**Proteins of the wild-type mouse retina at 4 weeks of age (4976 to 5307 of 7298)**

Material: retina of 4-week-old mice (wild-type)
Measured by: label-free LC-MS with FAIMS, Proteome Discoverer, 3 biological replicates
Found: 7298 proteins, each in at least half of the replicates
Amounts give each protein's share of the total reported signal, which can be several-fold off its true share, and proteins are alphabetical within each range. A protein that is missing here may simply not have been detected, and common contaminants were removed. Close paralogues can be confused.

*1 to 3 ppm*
Mth938 domain-containing protein (Aamdc); Protein AAR2 homolog (Aar2); ATP-binding cassette sub-family D member 2 (Abcd2); Phospholipase ABHD3 (Abhd3); (Lyso)-N-acylphosphatidylethanolamine lipase (Abhd4); Lysophosphatidic acid phosphatase type 6 (Acp6); Acylphosphatase-2 (Acyp2); Adiponectin receptor protein 1 (Adipor1); Aftiphilin (Aftph); Agrin (Agrn); Ferroptosis suppressor protein 1 (Aifm2); Aldo-keto reductase family 1 member C13 (Akr1c13); Probable RNA/DNA demethylase ALKBH6 (Alkbh6); Activating molecule in BECN1-regulated autophagy protein 1 (Ambra1); Mineralization regulator ANKH (Ankh); Ankyrin repeat domain-containing protein 13D (Ankrd13d); Ankyrin repeat domain-containing protein 40 (Ankrd40); Annexin A2 (Anxa2); Annexin A4 (Anxa4); AP-4 complex subunit mu-1 (Ap4m1); Cotranscriptional regulator ARB2A (Arb2a); Rho GTPase-activating protein 31 (Arhgap31); Aryl hydrocarbon receptor nuclear translocator (Arnt); V-type proton ATPase subunit C 2 (Atp6v1c2); Tyrosine-protein kinase receptor UFO (Axl); BAG family molecular chaperone regulator 1 (Bag1); B-cell receptor-associated protein 29 (Bcap29); Branched-chain-amino-acid aminotransferase, mitochondrial (Bcat2); 2-oxoisovalerate dehydrogenase subunit alpha, mitochondrial (Bckdha).
Bifunctional apoptosis regulator (Bfar); Protein bicaudal D homolog 2 (Bicd2); Bone morphogenetic protein receptor type-2 (Bmpr2); BCL2/adenovirus E1B 19 kDa protein-interacting protein 2 (Bnip2); Bromodomain and WD repeat-containing protein 1 (Brwd1); BTB/POZ domain-containing protein 1 (Btbd1); Transcription factor BTF3 (Btf3); 18S rRNA (guanine-N(7))-methyltransferase (Bud23); C1q-related factor (C1ql1); Calcium-binding protein 39-like (Cab39l); CDK5 and ABL1 enzyme substrate 2 (Cables2); Splicing factor Cactin (Cactin); Caspase recruitment domain-containing protein 19 (Card19); Caspase-9 (Casp9); Cyclin-H (Ccnh); CD151 antigen (Cd151); Codanin-1 (Cdan1); Cyclin-dependent kinase 17 (Cdk17); Cilia- and flagella-associated protein 298 (Cfap298); Complement factor H (Cfh); CGG triplet repeat-binding protein 1 (Cggbp1); Metal transporter CNNM1 (Cnnm1); COP9 signalosome complex subunit 8 (Cops8); Cytoplasmic polyadenylation element-binding protein 2 (Cpeb2); Carboxypeptidase Q (Cpq); CREB-regulated transcription coactivator 1 (Crtc1); CREB-regulated transcription coactivator 2 (Crtc2); Spliceosome-associated protein CWC27 homolog (Cwc27); Fractalkine (Cx3cl1).
Cytochrome P450 2S1 (Cyp2s1); CXXC motif containing zinc binding protein (Czib); DCN1-like protein 5 (Dcun1d5); Probable ATP-dependent RNA helicase DDX52 (Ddx52); Deoxyhypusine synthase (Dhps); Probable ATP-dependent RNA helicase DHX34 (Dhx34); ATP synthase subunit s, mitochondrial (Dmac2l); Dynein axonemal assembly factor 10 (Dnaaf10); DnaJ homolog subfamily C member 25 (Dnajc25); Double C2-like domain-containing protein beta (Doc2b); Dedicator of cytokinesis protein 11 (Dock11); Dolichyldiphosphatase 1 (Dolpp1); Protein DOP1B (Dop1b); Zinc finger protein ubi-d4 (Dpf2); Dystrobrevin beta (Dtnb); tRNA-dihydrouridine(20) synthase [NAD(P)+]-like (Dus2); Dynein light chain Tctex-type 1 (Dynlt1); Enhancer of mRNA-decapping protein 3 (Edc3); Erythroid differentiation-related factor 1 (Edrf1); Peroxisomal bifunctional enzyme (Ehhadh); Eukaryotic translation initiation factor 2D (Eif2d); ELAV-like protein 4 (Elavl4); Epidermal growth factor receptor kinase substrate 8-like protein 1 (Eps8l1); DNA excision repair protein ERCC-5 (Ercc5); ESF1 homolog (Esf1); Exosome complex component RRP4 (Exosc2); Protein phosphatase EYA3 (Eya3); F-box/LRR-repeat protein 17 (Fbxl17); F-box only protein 9 (Fbxo9).
Squalene synthase (Fdft1); Fibroblast growth factor 12 (Fgf12); Bis(5'-adenosyl)-triphosphatase (Fhit); Fibronectin type-III domain-containing protein 3A (Fndc3a); FERM domain-containing protein 3 (Frmd3); DOMON domain-containing protein FRRS1L (Frrs1l); Polypeptide N-acetylgalactosaminyltransferase 17 (Galnt17); Intron Large complex component GCFC2 (Gcfc2); GRB10-interacting GYF protein 1 (Gigyf1); Glycine receptor subunit alpha-2 (Glra2); Guanine nucleotide-binding protein-like 3 (Gnl3); G patch domain-containing protein 11 (Gpatch11); G protein-regulated inducer of neurite outgrowth 3 (Gprin3); Glutamate receptor ionotropic, delta-1 (Grid1); Glutamate receptor ionotropic, kainate 2 (Grik2); G protein-coupled receptor kinase 3 (Grk3); Growth hormone-regulated TBC protein 1 (Grtp1); tRNA-queuosine alpha-mannosyltransferase (Gtdc1); General transcription factor IIH subunit 1 (Gtf2h1); General transcription factor IIH subunit 4 (Gtf2h4); Guanylyl cyclase-activating protein 1 (Guca1a); Guanylyl cyclase-activating protein 2 (Guca1b); GDH/6PGL endoplasmic bifunctional protein (H6pd); HEAT repeat-containing protein 5A (Heatr5a); E3 ubiquitin-protein ligase HECW2 (Hecw2); Beta-hexosaminidase subunit beta (Hexb); Heparan-alpha-glucosaminide N-acetyltransferase (Hgsnat); Hypoxia-inducible factor 1-alpha inhibitor (Hif1an); Heat shock 70 kDa protein 1-like (Hspa1l).
Interferon gamma receptor 1 (Ifngr1); Chromatin-remodeling ATPase INO80 (Ino80); Phosphatidylinositol polyphosphate 5-phosphatase type IV (Inpp5e); Integrator complex subunit 12 (Ints12); Integrator complex subunit 2 (Ints2); Integrator complex subunit 6 (Ints6); IQ motif and SEC7 domain-containing protein 2 (Iqsec2); Integral membrane protein 2C (Itm2c); Junctional adhesion molecule B (Jam2); Bifunctional peptidase and (3S)-lysyl hydroxylase Jmjd7 (Jmjd7); Kalirin (Kalrn); Histone acetyltransferase KAT5 (Kat5); E3 ubiquitin-protein ligase KCMF1 (Kcmf1); Calcium-activated potassium channel subunit alpha-1 (Kcnma1); Lysine-specific demethylase 5A (Kdm5a); KH domain-containing, RNA-binding, signal transduction-associated protein 3 (Khdrbs3); DNA/RNA-binding protein KIN17 (Kin); Kelch domain-containing protein 2 (Klhdc2); Kelch domain-containing protein 4 (Klhdc4); Kelch-like protein 29 (Klhl29); Protein KTI12 homolog (Kti12); La-related protein 4 (Larp4); Lipid droplet-associated hydrolase (Ldah); Leukemia inhibitory factor receptor (Lifr); Leucine-rich repeat and immunoglobulin-like domain-containing nogo receptor-interacting protein 3 (Lingo3); Lysosomal cobalamin transport escort protein LMBD1 (Lmbrd1); Serine/threonine-protein kinase LMTK2 (Lmtk2); Lon protease homolog 2, peroxisomal (Lonp2); Leucine-rich repeat and calponin homology domain-containing protein 1 (Lrch1).
DISP complex protein LRCH3 (Lrch3); Protein LSM14 homolog B (Lsm14b); ADP-ribose glycohydrolase MACROD2 (Macrod2); Amine oxidase [flavin-containing] B (Maob); Dual specificity mitogen-activated protein kinase kinase 5 (Map2k5); Microtubule-associated protein 9 (Map9); Membrane-bound glycerophospholipid O-acyltransferase 2 (Mboat2); DNA replication licensing factor MCM2 (Mcm2); E3 ubiquitin-protein ligase MIB1 (Mib1); MICOS complex subunit Mic10 (Micos10); Mitochondrial dynamics protein MID51 (Mief1); Mitoguardin 1 (Miga1); Monocyte to macrophage differentiation factor 2 (Mmd2); Molybdenum cofactor biosynthesis protein 1 (Mocs1); Mortality factor 4-like protein 2 (Morf4l2); Large ribosomal subunit protein bL19m (Mrpl19); Large ribosomal subunit protein bL28m (Mrpl28); Large ribosomal subunit protein mL45 (Mrpl45); Small ribosomal subunit protein uS17m (Mrps17); Small ribosomal subunit protein uS2m (Mrps2); Small ribosomal subunit protein mS31 (Mrps31); Small ribosomal subunit protein uS7m (Mrps7); Magnesium transporter MRS2 homolog, mitochondrial (Mrs2); NADH-ubiquinone oxidoreductase chain 2 (mt-Nd2); Multivesicular body subunit 12A (Mvb12a); Myelin transcription factor 1 (Myt1); NEDD4-binding protein 1 (N4bp1); Sodium leak channel NALCN (Nalcn); Next to BRCA1 gene 1 protein (Nbr1).
Nuclear receptor coactivator 7 (Ncoa7); Arginine-hydroxylase NDUFAF5, mitochondrial (Ndufaf5); NADH dehydrogenase (ubiquinone) complex I, assembly factor 6 (Ndufaf6); Protein arginine methyltransferase NDUFAF7, mitochondrial (Ndufaf7); NADH dehydrogenase [ubiquinone] iron-sulfur protein 6, mitochondrial (Ndufs6); Ubiquitin-like protein NEDD8 (Nedd8); Serine/threonine-protein kinase Nek1 (Nek1); Nuclear factor NF-kappa-B p100 subunit (Nfkb2); Neuroligin-1 (Nlgn1); Nucleolar protein 4-like (Nol4l); Nephrocystin-4 (Nphp4); Atrial natriuretic peptide receptor 2 (Npr2); Neuronal pentraxin-1 (Nptx1); N-terminal Xaa-Pro-Lys N-methyltransferase 1 (Ntmt1); Diphosphoinositol polyphosphate phosphohydrolase 3-alpha (Nudt10); Nucleoporin NUP188 (Nup188); Nucleoredoxin-like protein 1 (Nxnl1); Ubiquitin thioesterase otulin (Otulin); Putative monooxygenase p33MONOX (P33monox); Peptidyl-glycine alpha-amidating monooxygenase (Pam); Pantothenate kinase 1 (Pank1); Membrane progesterone receptor epsilon (Paqr9); Protocadherin 18 (Pcdh18); Pericentrin (Pcnt); Programmed cell death protein 10 (Pdcd10); Polyhomeotic-like protein 2 (Phc2); PHD finger protein 12 (Phf12); PHD finger protein 21A (Phf21a); Pyridoxal phosphate phosphatase PHOSPHO2 (Phospho2).
E3 SUMO-protein ligase PIAS2 (Pias2); GPI-anchor transamidase component PIGU (Pigu); Phospholipase D2 (Pld2); Protein PML (Pml); Pyridoxine-5'-phosphate oxidase (Pnpo); Protein O-glucosyltransferase 2 (Poglut2); DNA-directed RNA polymerases I and III subunit RPAC1 (Polr1c); DNA-directed RNA polymerase II subunit RPB3 (Polr2c); DNA-directed RNA polymerase III subunit RPC5 (Polr3e); Protein O-mannosyl-transferase 2 (Pomt2); POU domain, class 2, transcription factor 1 (Pou2f1); Phosphopantothenate--cysteine ligase (Ppcs); Probable protein phosphatase 1N (Ppm1n); RelA-associated inhibitor (Ppp1r13l); Protein phosphatase 1 regulatory subunit 3F (Ppp1r3f); Neurabin-2 (Ppp1r9b); Lysosomal thioesterase PPT2 (Ppt2); Protein arginine N-methyltransferase 3 (Prmt3); Prosaposin (Psap); 26S proteasome non-ATPase regulatory subunit 10 (Psmd10); Prostate tumor-overexpressed gene 1 protein homolog (Ptov1); Tyrosine-protein phosphatase non-receptor type 13 (Ptpn13); Receptor-type tyrosine-protein phosphatase epsilon (Ptpre); Pseudouridylate synthase 1 homolog (Pus1); Peroxisomal membrane protein 2 (Pxmp2); Glutaminyl-peptide cyclotransferase (Qpct); Queuine tRNA-ribosyltransferase catalytic subunit 1 (Qtrt1); Ras-related protein Rab-43 (Rab43); Rab-like protein 3 (Rabl3).
Ribonucleoprotein PTB-binding 2 (Raver2); RNA-binding protein 3 (Rbm3); Receptor expression-enhancing protein 1 (Reep1); RNA exonuclease 1 homolog (Rexo1); Replication factor C subunit 4 (Rfc4); Man(5)GlcNAc(2)-PP-dolichol translocation protein RFT1 (Rft1); Serine/threonine-protein kinase RIO3 (Riok3); E3 ubiquitin-protein ligase RNF169 (Rnf169); Ribosomal protein eL22-like 1 (Rpl22l1); Arginine/serine-rich coiled-coil protein 2 (Rsrc2); Retinoic acid receptor RXR-alpha (Rxra); Secretory carrier-associated membrane protein 2 (Scamp2); Sterol regulatory element-binding protein cleavage-activating protein (Scap); Stearoyl-CoA desaturase 2 (Scd2); Sodium channel protein type 3 subunit alpha (Scn3a); Protein-associating with the carboxyl-terminal domain of ezrin (Scyl3); Protein transport protein Sec61 subunit alpha isoform 2 (Sec61a2); Selenoprotein N (Selenon); Serine incorporator 1 (Serinc1); Splicing factor, suppressor of white-apricot homolog (Sfswap); Na(+)/citrate cotransporter (Slc13a5); Vesicular glutamate transporter 3 (Slc17a8); Sodium-dependent phosphate transporter 1 (Slc20a1); Solute carrier family 22 member 23 (Slc22a23); Peroxisomal membrane protein PMP34 (Slc25a17); Mitochondrial coenzyme A transporter SLC25A42 (Slc25a42); Solute carrier family 35 member G2 (Slc35g2); Zinc transporter ZIP3 (Slc39a3); Essential MCU regulator, mitochondrial (Smdt1).
Small integral membrane protein 8 (Smim8); Histone-lysine N-methyltransferase SMYD3 (Smyd3); Synaptosomal-associated protein 29 (Snap29); Sorting nexin-13 (Snx13); Sorbin and SH3 domain-containing protein 1 (Sorbs1); Ankyrin repeat domain-containing protein SOWAHC (Sowahc); Transcription factor Sp2 (Sp2); S1 RNA-binding domain-containing protein 1 (Srbd1); Single-stranded DNA-binding protein 3 (Ssbp3); Afadin- and alpha-actinin-binding protein (Ssx2ip); Signal transducer and activator of transcription 5A (Stat5a); STE20-related kinase adapter protein alpha (Strada); Striatin-interacting proteins 2 (Strip2); Syntaxin-4 (Stx4); Syntaxin-5 (Stx5); Sin3 histone deacetylase corepressor complex component SDS3 (Suds3); Extracellular sulfatase Sulf-1 (Sulf1); SUN domain-containing protein 2 (Sun2); Surfeit locus protein 1 (Surf1); Surfeit locus protein 6 (Surf6); Sushi domain-containing protein 2 (Susd2); Synapse-associated protein 1 (Syap1); Synaptotagmin-9 (Syt9); Transforming acidic coiled-coil-containing protein 2 (Tacc2); Transcription initiation factor TFIID subunit 2 (Taf2); Transcription initiation factor TFIID subunit 3 (Taf3); Transgelin (Tagln); TBC1 domain family member 4 (Tbc1d4); TBC1 domain family member 8B (Tbc1d8b).
T-box transcription factor TBX2 (Tbx2); TRPM8 channel-associated factor 2 (Tcaf2); T-complex protein 11 (Tcp11); Teneurin-1 (Tenm1); Teneurin-3 (Tenm3); Methylcytosine dioxygenase TET3 (Tet3); Testis-expressed protein 2 (Tex2); Transcription factor AP-2-alpha (Tfap2a); Dimethyladenosine transferase 1, mitochondrial (Tfb1m); Thymidine kinase 2, mitochondrial (Tk2); Serine/threonine-protein kinase tousled-like 1 (Tlk1); Voltage-gated monoatomic cation channel TMEM109 (Tmem109); Transmembrane protein 209 (Tmem209); Transmembrane protein 263 (Tmem263); Transmembrane and ubiquitin-like domain-containing protein 1 (Tmub1); TP53-binding protein 1 (Tp53bp1); Trafficking regulator of GLUT4 1 (Trarg1); Activating signal cointegrator 1 (Trip4); tRNA (guanine(10)-N(2))-methyltransferase TRMT11 (Trmt11); Mitochondrial tRNA-specific 2-thiouridylase 1 (Trmu); Transient receptor potential cation channel subfamily A member 1 (Trpa1); Pseudouridylate synthase TRUB1 (Trub1); Alpha-tocopherol transfer protein-like (Ttpal); Gamma-tubulin complex component 4 (Tubgcp4); Thioredoxin domain-containing protein 16 (Txndc16); Uveal autoantigen with coiled-coil domains and ankyrin repeats (Uaca); Vesicle transport protein USE1 (Use1); Ubiquitin carboxyl-terminal hydrolase 29 (Usp29); Guanine nucleotide exchange factor VAV2 (Vav2).
Prefoldin subunit 3 (Vbp1); Intermembrane lipid transfer protein VPS13B (Vps13b); WW domain-binding protein 11 (Wbp11); WW domain-binding protein 4 (Wbp4); GATOR2 complex protein WDR24 (Wdr24); WD repeat domain phosphoinositide-interacting protein 4 (Wdr45); Whirlin (Whrn); WAS/WASL-interacting protein family member 2 (Wipf2); Xylulose kinase (Xylb); Zinc finger and BTB domain-containing protein 18 (Zbtb18); Zinc finger protein ZFP2 (Zfp2); Zinc fingers and homeoboxes protein 2 (Zhx2); Zinc finger and SCAN domain-containing protein 2 (Zscan2).